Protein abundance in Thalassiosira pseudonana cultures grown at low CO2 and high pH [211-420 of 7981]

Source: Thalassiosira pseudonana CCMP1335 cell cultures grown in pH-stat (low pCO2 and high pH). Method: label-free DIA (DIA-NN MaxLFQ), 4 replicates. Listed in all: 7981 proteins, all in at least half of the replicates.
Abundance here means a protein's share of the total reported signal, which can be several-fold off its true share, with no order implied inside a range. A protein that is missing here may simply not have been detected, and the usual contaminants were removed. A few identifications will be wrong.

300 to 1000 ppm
gene_name,accession,protein
AAT2,B8BQR8,aspartate transaminase
ACC,B5YMF5,Acetyl-coa carboxylase
AGPR,B8BUF7,"N-acetyl-gamma-glutamyl-phosphate reductase, urea cycle"
ALDO2,B8BXS1,fructose-bisphosphate aldolase
APB1,B8C7W7,Beta subunit of tetrameric clathrin adaptor complex AP1
APB2,B8C1G4,Beta subunit of clathrin adaptor complex AP2
ApxS,B8C590,Ascorbate peroxidase
ASDH,B8BYC9,aspartate-semialdehyde dehydrogenase
atp8,Q3S296,ATPase subunit 8
atpD,A0T0P3,"ATP synthase subunit delta, chloroplastic"
CHC,B8C8U9,Clathrin heavy chain
ChlH1,B8BQ15,magnesium chelatase
Cpx1,B8BSK1,coproporphyrinogen oxidase
CSN1,B8CEG2,Citrate synthase
CYS3,B8BQD6,Cysteine synthase
DAD1,B8C011,dihydroxy-acid dehydratase
dnaK,B5YMV8,"Chaperone, heat shock protein 70"
EAR1,B8BXA1,Enoyl-reductase [NADH]
FCP_1,B8CGD3,Uncharacterized protein
GALE3,B8C6W7,Dual function enzyme: UDP-glucose 4-epimerase
GcpE,B8C7D5,"4-hydroxy-3-methylbut-2-en-1-yl diphosphate synthase (ferredoxin), chloroplastic"
GDCP,B8BX31,Glycine cleavage system P protein
GFS1,B8CFU3,GDP-L-fucose synthase
glsF,B8CE01,glutamate synthase (ferredoxin)
GPI1,B8LDA5,Glucose-6-phosphate isomerase
GR,B8CEG9,"Glutathione reductase, gro-2"
groEL,A0T0X0,"Chaperonin GroEL, chloroplastic"
IDH1,B8BR03,Isocitrate dehydrogenase (NADP(+))
LEU2,B8CEE0,3-isopropylmalate dehydratase
Lhcr14,B8C0K4,"Fucoxanthin chlorophyll a/c light-harvesting protein, lhcr type"
MDH1,B8BQC2,Malate dehydrogenase
MHMT1,B8C9X1,Methionine synthase
NDK1,B8CGD4,Nucleoside diphosphate kinase
NDK3,B8BQJ3,Nucleoside diphosphate kinase
NRT1,B8BXN3,Nitrate/nitrite transporter
p100,B2BEU0,p100
pcna,B8BWU2,DNA sliding clamp PCNA
PDHB1,B8LC08,Pyruvate dehydrogenase E1 component subunit beta
PGM2,B8C140,"phosphoglucomutase (alpha-D-glucose-1,6-bisphosphate-dependent)"
PRK1,B8BZ40,Phosphoribulokinase
PRS1,B8BTT5,ribose-phosphate diphosphokinase
PSA3,B8BSH2,Proteasome subunit alpha type
PSA6,B8LCY9,26S proteasome subunit
PSA7,B8BR42,Proteasome subunit alpha type
risp1,B8BX01,"Cytochrome b-c1 complex subunit Rieske, mitochondrial"
RK28,B5YNJ8,"RK28, ribosomal protein 28, 50S large ribosomal subunit, chloroplast"
RL26,B8C2Y2,"50S ribosomal protein L24, chloroplastic"
RL35,B8CAG2,"RL35, ribosomal protein 35 60S large ribosomal subunit"
rpl22,A0T0X8,Large ribosomal subunit protein uL22c
rpl32-A,A0T0V4,Large ribosomal subunit protein bL32c
rpl35,A0T0Q1,Large ribosomal subunit protein bL35c
rpl6,A0T0Y7,Large ribosomal subunit protein uL6c
rps19,A0T0X6,Small ribosomal subunit protein uS19c
rps2,A0T0Q8,Small ribosomal subunit protein uS2c
rps4,A0T0W7,Small ribosomal subunit protein uS4c
rps8,A0T0Y6,Small ribosomal subunit protein uS8c
RPT4,B8C9V9,26S proteasome ATPase regulatory subunit
RS29,B8CC59,"RS29, ribosomal protein 29 40S small ribosomal subunit"
RS30,B8BQX6,40S ribosomal protein S30
SCS1,B8BS06,"Succinate--CoA ligase [ADP-forming] subunit beta, mitochondrial"
SCS2,B8C013,"Succinate--CoA ligase [ADP-forming] subunit alpha, mitochondrial"
SQDB1,B8C7K5,Sulfolipid biosynthesis protein
THAPSDRAFT_10233,B8CDB2,Uncharacterized protein
THAPSDRAFT_1093,B8BPY6,Limiting CO2-inducible protein B/C beta carbonyic anhydrase domain-containing protein
THAPSDRAFT_11221,B8LDE3,Vesicle-fusing ATPase
THAPSDRAFT_11760,B8CFH0,Uncharacterized protein
THAPSDRAFT_1326,B8BQL7,sulfate adenylyltransferase
THAPSDRAFT_1339,B8BQN0,Uncharacterized protein
THAPSDRAFT_1602,B8BRF0,Uncharacterized protein
THAPSDRAFT_17349,B8BS69,Prohibitin
THAPSDRAFT_1786,B8BRY1,Diatom pyrenoid component 2 domain-containing protein
THAPSDRAFT_1889,B8BS79,Elongation factor P
THAPSDRAFT_204,B8BRF4,P-type sodium-transporting ATPase4
THAPSDRAFT_20570,B8BSQ6,Hyaluronan/mRNA-binding protein domain-containing protein
THAPSDRAFT_20613,B8BT13,Orn/DAP/Arg decarboxylase 2 N-terminal domain-containing protein
THAPSDRAFT_20637,B8BT62,TNase-like domain-containing protein
THAPSDRAFT_20928,B8BRI7,2-isopropylmalate synthase
THAPSDRAFT_20993,B8BRY4,"Heat shock protein HslVU, ATPase"
THAPSDRAFT_21069,B8BSF4,Mitochondrial carrier protein
THAPSDRAFT_21482,B8BVH7,NADH-ubiquinone oxidoreductase 21kDa subunit N-terminal domain-containing protein
THAPSDRAFT_21640,B8BX37,EF-hand domain-containing protein
THAPSDRAFT_21916,B8BYQ5,Uncharacterized protein
THAPSDRAFT_21967,B8BW60,CCT domain-containing protein
THAPSDRAFT_21972,B8BW74,Gfo/Idh/MocA-like oxidoreductase N-terminal domain-containing protein
THAPSDRAFT_21978,B8BW88,acetylglutamate kinase
THAPSDRAFT_22011,B8BWG1,Mitochondrial processing peptidase alpha subunit
THAPSDRAFT_22049,B8BWN2,Uncharacterized protein
THAPSDRAFT_22396,B8C035,Uncharacterized protein
THAPSDRAFT_22527,B8C1N2,Oxidoreductase FAD/NAD(P)-binding domain-containing protein
THAPSDRAFT_22547,B8C1S0,Uncharacterized protein
THAPSDRAFT_22565,B8C1V2,Major facilitator superfamily (MFS) profile domain-containing protein
THAPSDRAFT_22792,B8C362,Ypt1-like rab-type small G protein
THAPSDRAFT_2311,B8BU02,Uncharacterized protein
THAPSDRAFT_23111,B8C5T0,Peptidase M16 N-terminal domain-containing protein
THAPSDRAFT_23184,B8C673,"D-xylose 1-dehydrogenase (NADP(+), D-xylono-1,5-lactone-forming)"
THAPSDRAFT_23191,B8C680,Uncharacterized protein
THAPSDRAFT_23207,B8C433,Bromo domain-containing protein
THAPSDRAFT_23813,B8C788,Kazal-like domain-containing protein
THAPSDRAFT_2386,B8BU77,Nucleoside-diphosphate kinase
THAPSDRAFT_23918,B8C7S9,Uncharacterized protein
THAPSDRAFT_24049,B8C8J6,Pentacotripeptide-repeat region of PRORP domain-containing protein
THAPSDRAFT_24090,B8C8R7,Uncharacterized protein
THAPSDRAFT_24132,B8C955,NADH:ubiquinone oxidoreductase-like 20kDa subunit domain-containing protein
THAPSDRAFT_24220,B8C9P5,Uncharacterized protein
THAPSDRAFT_24248,B8C8T5,Carbamoyl-phosphate synthase (glutamine-hydrolyzing)
THAPSDRAFT_24369,B8LC57,Uncharacterized protein
THAPSDRAFT_24564,B8CAS8,Uncharacterized protein
THAPSDRAFT_24710,B8CBQ8,Uncharacterized protein
THAPSDRAFT_24711,B8CBQ9,Uncharacterized protein
THAPSDRAFT_24736,B8CBW3,Receptor mediated endocytosis protein-like protein
THAPSDRAFT_24797,B8CC68,ENTH domain-containing protein
THAPSDRAFT_24914,B8CCQ7,"20 kDa chaperonin, chloroplastic"
THAPSDRAFT_24965,B8CD32,Uncharacterized protein
THAPSDRAFT_25042,B8CDL6,AMP-dependent synthetase/ligase domain-containing protein
THAPSDRAFT_25130,B8LCI4,phosphoglycerate dehydrogenase
THAPSDRAFT_25299,B8CEC4,Nitrate reductase
THAPSDRAFT_25787,B8CFY7,NAD(P)-binding domain-containing protein
THAPSDRAFT_25840,B8CG97,Uncharacterized protein
THAPSDRAFT_25861,B8CGE1,Uncharacterized protein
THAPSDRAFT_2595,B8BUT7,RNase H type-1 domain-containing protein
THAPSDRAFT_261275,B8BTT8,Uncharacterized protein
THAPSDRAFT_26146,B8BX06,14-3-3-like protein
THAPSDRAFT_262059,B8C141,UTP--glucose-1-phosphate uridylyltransferase
THAPSDRAFT_263415,B8C750,Replication protein A subunit
THAPSDRAFT_26383,B8C9Z3,60S ribosomal protein L37a
THAPSDRAFT_264164,B8CCD5,Tom40-like protein
THAPSDRAFT_264678,B8CEM2,NADPH--hemoprotein reductase
THAPSDRAFT_267952,B8BPW0,Cell division cycle protein 48
THAPSDRAFT_268117,B8BS24,Histone H2A
THAPSDRAFT_268500,B8BY36,Heat shock protein
THAPSDRAFT_268713,B8BZQ3,Uncharacterized protein
THAPSDRAFT_268775,B8C0G7,Transmembrane 9 superfamily member
THAPSDRAFT_268875,B8C2I2,3-isopropylmalate dehydrogenase
THAPSDRAFT_268958,B8C3T7,Uncharacterized protein
THAPSDRAFT_269348,B8C6T9,inorganic diphosphatase
THAPSDRAFT_26957,B8BTM0,J domain-containing protein
THAPSDRAFT_269704,B8CBR8,Threonine synthase
THAPSDRAFT_269765,B8CCE1,Psedouridylate synthase
THAPSDRAFT_269908,B8CE42,Pyruvate carboxylase
THAPSDRAFT_270136,B8CGH5,acetylornithine transaminase
THAPSDRAFT_270280,B8C2D0,Delta-aminolevulinic acid dehydratase
THAPSDRAFT_270288,B8C631,fructose-bisphosphate aldolase
THAPSDRAFT_270338,B8BUL0,Cysteine synthase
THAPSDRAFT_270365,B8BZI8,assimilatory sulfite reductase (ferredoxin)
THAPSDRAFT_27273,B8BVS6,Methylenetetrahydrofolate reductase
THAPSDRAFT_27892,B8BZE7,Ornithine aminotransferase
THAPSDRAFT_2790,B8BVC7,Phospho-2-dehydro-3-deoxyheptonate aldolase
THAPSDRAFT_28330,B8C300,Probable bifunctional purine synthesis protein
THAPSDRAFT_2846,B8BVI2,Glycerate dehydrogenase and hydroxypyruvate reductase-like protein
THAPSDRAFT_29117,B8C6R8,V-type h-ATPase subunit
THAPSDRAFT_29232,B8C7D6,Lysine--tRNA ligase
THAPSDRAFT_29359,B8C8L2,Synthase of ATP synthase
THAPSDRAFT_29850,B8CBG7,"NADH dehydrogenase [ubiquinone] flavoprotein 1, mitochondrial"
THAPSDRAFT_29861,B8CBI7,glutamate synthase (ferredoxin)
THAPSDRAFT_30683,B8CFM9,Proteasome subunit alpha type-2
THAPSDRAFT_31006,B8BRE6,Light-repressed protein a
THAPSDRAFT_31446,B8BSD7,30S ribosomal protein S21
THAPSDRAFT_31451,B8BRC8,Large ribosomal subunit protein uL15/eL18 domain-containing protein
THAPSDRAFT_31809,B8BTZ3,Adenylate kinase active site lid domain-containing protein
THAPSDRAFT_31810,B8BVN3,Pyruvate kinase
THAPSDRAFT_3258,B8BX97,Photosystem II Psb27 protein
THAPSDRAFT_32955,B8BXD9,Enoyl reductase (ER) domain-containing protein
THAPSDRAFT_33046,B8BYM8,Phenylalanine--tRNA ligase beta subunit
THAPSDRAFT_3353,B8BXJ5,L-lactate dehydrogenase
THAPSDRAFT_33578,B8C184,Uncharacterized protein
THAPSDRAFT_33709,B8BZX9,RRM domain-containing protein
THAPSDRAFT_3393,B8BXN4,Formate/nitrite transporter family member
THAPSDRAFT_34044,B8C3X0,DNA-binding protein
THAPSDRAFT_34303,B8C3A0,Translation elongation factor-1-alpha
THAPSDRAFT_34592,B8C4K5,ferredoxin--NADP(+) reductase
THAPSDRAFT_35180,B8C443,Peroxisomal membrane protein
THAPSDRAFT_37083,B8CBU9,DnaJ protein
THAPSDRAFT_37187,B8CB59,RRM domain-containing protein
THAPSDRAFT_37628,B8CDP0,40S ribosomal protein S12
THAPSDRAFT_37976,B8CDT8,Peptidyl-prolyl cis-trans isomerase
THAPSDRAFT_38724,B8CFA9,Ascorbate peroxidase
THAPSDRAFT_38925,B8CGJ9,40S ribosomal protein S28
THAPSDRAFT_39520,B8BUE1,H(+)-exporting diphosphatase
THAPSDRAFT_39622,B8BV79,NAC-A/B domain-containing protein
THAPSDRAFT_39666,B8BVJ4,CobW C-terminal domain-containing protein
THAPSDRAFT_39710,B8BVS4,Obg-like ATPase homolog
THAPSDRAFT_40323,B8BZG0,Carbamoyl phosphate synthase arginine-specific large chain
THAPSDRAFT_40655,B8C240,Homoserine dehydrogenase
THAPSDRAFT_40788,B8C3A1,RmlD-like substrate binding domain-containing protein
THAPSDRAFT_41005,B8C5P9,Pyruvate dehydrogenase E1 component subunit beta
THAPSDRAFT_4439,B8BZA2,Cathepsin propeptide inhibitor domain-containing protein
THAPSDRAFT_4755,B8C074,GST C-terminal domain-containing protein
THAPSDRAFT_4830,B8C0E9,The actin binding protein cofilin-like protein
THAPSDRAFT_5026,B8C1R6,"ATP synthase subunit gamma, mitochondrial"
THAPSDRAFT_6416,B8C492,Cytidyltransferase-like domain-containing protein
THAPSDRAFT_649,B8C8H3,RNA helicase
THAPSDRAFT_8968,B8CA04,Proteasome activator PA28 C-terminal domain-containing protein
THAPSDRAFT_9394,B8CB74,Uncharacterized protein
THAPSDRAFT_9442,B8CBC2,rRNA 2'-O-methyltransferase fibrillarin
THAPSDRAFT_9679,B8CBZ4,mannose-6-phosphate isomerase
THAPSDRAFT_980,B8BSZ9,BZIP domain-containing protein
THAPSDRAFT_997,B8BT16,ornithine carbamoyltransferase
THAPSDRAFT_bd258,B8LEE8,Uncharacterized protein
THAPS_258111,B5YMQ0,"glutamate-1-semialdehyde 2,1-aminomutase"
THAPS_269297,B5YNT1,Protein kinase domain-containing protein
THAPS_269942,B5YLQ7,Serine hydroxymethyltransferase
THAPS_7322,B5YNZ5,protein-synthesizing GTPase
TPI2,B5YLS7,Triosephosphate isomerase
TPI3,B8C8U5,Triosephosphate isomerase
trpAB,B8CEN4,Tryptophan synthase
TUB1,B8C832,Tubulin alpha chain
UGDH1,B8CCA5,UDP-glucose 6-dehydrogenase
URE,B8LCG0,Urease
VAT2,B8CBV3,H(+)-transporting two-sector ATPase
ycf4,A0T0U3,Photosystem I assembly protein Ycf4